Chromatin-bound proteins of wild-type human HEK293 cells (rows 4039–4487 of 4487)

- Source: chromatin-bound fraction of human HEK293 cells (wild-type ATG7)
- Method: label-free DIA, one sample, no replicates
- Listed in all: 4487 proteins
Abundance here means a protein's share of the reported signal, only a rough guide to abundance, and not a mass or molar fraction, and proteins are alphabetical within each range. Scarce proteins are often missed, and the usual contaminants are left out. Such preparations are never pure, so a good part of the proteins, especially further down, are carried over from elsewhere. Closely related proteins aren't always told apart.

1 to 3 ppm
ACTR10; ADAM15; ADAM22; ADAP1; AGO1; AGPAT4; ANOS1; AP3S2; ARHGEF3; ARL13B.
ARMC1; BAIAP2L1; BOLA2; C19orf25; C1orf198; C2CD2; C2CD2L; CCDC112; CCDC71; CERS2.
CMTM6; CORO2A; CREB5; CYRIB; DCAF8; DCP1A; DCTN3; DCTN6; DMAC2; DNM1.
DUT; DYNC1I2; DYNLRB1; ECPAS; ENAH; EPB41L5; EPHB4; ERC1; FBXL6; FIS1.
FKRP; GARS1; GDI1; GLA; GLB1; GUCY1B1; HES1; HLA-B; HUS1; IFRD2.
IPO9; KIAA1586; KMT5C; KRIT1; MAF; MAGI3; MCCC2; MCMBP; ME2; MEX3B.
MEX3C; MGAT2; MMGT1; MPC2; MTUS1; MYO9B; MZT2A; NOL4; NRAS; OBI1.
PARD3B; PEX19; PEX3; PFDN5; PIGU; PIK3CB; PLOD2; PMPCB; PMS1; PNP.
POMT2; PPP1R7; PRKACB; PTK2; PTPMT1; PTPN2; PYGB; PYGL; PYGM; QRICH1.
RAB31; RANBP10; RASA2; RBM12; RBM18; RGPD8; RHOG; RNF113B; RRAGA; SCLT1.
SDK2; SNRNP25; STK4; STN1; STXBP1; SURF1; TARS3; TBC1D10A; TEDC2; TFE3.
TM9SF2; TMEM245; TMX1; TNRC6A; TPST1; TPST2; TPT1; TRPM4; TTK; USPL1.
UTP14C; UXS1; VCAN; WNT5A; XYLT2; ZBTB26; ZC3H11B; ZC3H6; ZNF200; ZNF227.
ZNF316; ZNF367; ZNF398; ZNF407; ZNF507; ZNF654; ZNF680.

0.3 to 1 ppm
ACTA1; ACTR3B; ADPGK; AGPAT1; AIG1; AK6; AKAP5; ALG9; ANKHD1; ANO6; ARHGEF17; ARL10; ARL15; ARRB1; ARRDC1; ASXL1; ATP9A; AXIN1; BASP1.
BAX; BCL2L13; BCS1L; BICD2; BPNT2; BTN2A1; C17orf75; C1GALT1; CACNA2D2; CAMSAP3; CCDC88A; CCPG1; CELSR1; CENPT; CEP44; CEP89; CHCHD4; CHCHD7; CHPF2.
CHST14; CIP2A; CLGN; CLMN; COL4A2; CPM; CRAT; CUX2; CXXC5; DCLK1; DCUN1D4; DDX28; DNA2; DNAJC13; DZIP3; ECHS1; ENGASE; ENOX1; EP300.
EPHA4; EPS15L1; ERCC5; ESRRB; ESRRG; ETFDH; EYA1; FAM83H; FAM91A1; FHOD3; FLT1; FREM2; GALNT7; GJA1; GLT8D1; GMNN; GPR180; GPRIN1; GSK3A.
HAUS5; HAUS6; HIP1R; HLA-A; HOXC6; HOXD11; HSD17B11; HSF1; HSPA13; IDI1; IFT172; IGF1R; ITCH; ITGA2; ITGA6; JRK; KCTD1; KCTD15; KCTD3.
KIF5C; KLHL12; KLHL20; KLHL22; LAMP2; LCP1; LHX4; LLGL1; LRRC40; LRRFIP2; MAFB; MARK4; MCFD2; MDK; MED12L; MFN2; MIGA1; MITF; MME.
MMS19; MNX1; MPHOSPH9; MRPL57; MRPS24; MSX1; MTIF3; MYO5C; MYSM1; NACC1; NEDD4; NFE2L2; NIPSNAP2; NOVA2; NR0B1; NTMT1; ODF2L; OMA1; ONECUT2.
OPHN1; PACC1; PALD1; PATL1; PDE12; PDLIM7; PGAP1; PHF19; PHLDB3; PIGT; PIP4K2B; PIP4K2C; PLAA; PLEKHH3; PLXNA1; PLXNB2; PNMA8A; PODXL2; POU4F1.
PPP1R26; PPP3R1; PRKAG1; PRR36; PRXL2A; PTGES2; PTPN14; PTPN3; PTPRF; PXDN; QSOX2; RAB22A; RAB3B; RAB3C; RAB3D; RAB4A; RAB5A; RASA3; RASAL2.
RECK; REPIN1; RETSAT; RHOQ; RNF11; RPGRIP1L; RSAD1; SAC3D1; SAMD11; SCAND3; SCARF2; SCCPDH; SEL1L; SEPTIN8; SHKBP1; SLC23A2; SLC25A25; SLC25A30; SLC26A6.
SLC35F2; SLC6A15; SMAD2; SPDL1; SPG7; SPRYD7; STK16; STRIP1; STRN3; STX10; STX18; STX6; SYBU; SYT1; TALDO1; TARS2; TAX1BP1; TBX1; TCHP.
TDRKH; TFEB; TIMM29; TMED3; TMEM38B; TRIM14; TSEN34; TSN; TTC17; TTC3; TTLL5; TXNL4B; UBR4; UGGT1; UTF1; VPS37C; WDR37; YTHDF3; ZBTB38.
ZNF140; ZNF182; ZNF212; ZNF589; ZNF623; ZRANB3.

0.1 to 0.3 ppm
AASDHPPT; ATF3; ATG9A; ATP2B2; ATP2B4; C12orf57; CCDC18; CEP63; EIF1B; EPHA3; ERLEC1.
GUCD1; H2AC11; H2AC12; H2AC14; H2AC18; H2AC20; H2AC7; H2AJ; IPPK; ITPKB; KDELR3.
KLF12; LSM1; MCAM; MRPL28; MTARC1; NEIL3; NHSL3; OTX2; PCIF1; PDHX; PITRM1.
PNMA2; POLQ; PPP1R12B; PRPH; PSMD8; PTP4A2; Q6ZQT0 (Putative uncharacterized protein FLJ45035); RAB27A; RAB8B; RHOBTB3; RTN4R.
SIM2; SLC5A3; SPATA24; SPIN3; SPTLC1; STBD1; STOM; STON2; SYP; TCEAL4; TCTN3.
TMF1; TRUB2; TUBGCP3; UBE2J1; UNCX; WDR59; WLS; ZSCAN20.

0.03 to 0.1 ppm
ABCB8; ANXA4; CAMK2B; CCDC102A; CCDC34; CHMP4A; CYCS; RBL1; SEC61A1; SEPTIN11; SOX21; TMEM131L; VAMP2; WDR5B.

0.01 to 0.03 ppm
SIX2.